== Danio rerio rab7b – RAB7b, member RAS oncogene family ==

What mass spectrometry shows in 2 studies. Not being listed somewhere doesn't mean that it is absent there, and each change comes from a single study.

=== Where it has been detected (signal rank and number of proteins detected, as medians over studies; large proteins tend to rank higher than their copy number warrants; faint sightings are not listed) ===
PAC2 cells | no. 1400 of 6400 (1 study)
embryo | no. 890 of 1500 (1 study)

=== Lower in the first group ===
day 14 (stationary phase) vs day 8 (exponential phase) [zebrafish PAC2 embryonic cell line cultured cells]: 1.5× (n=4)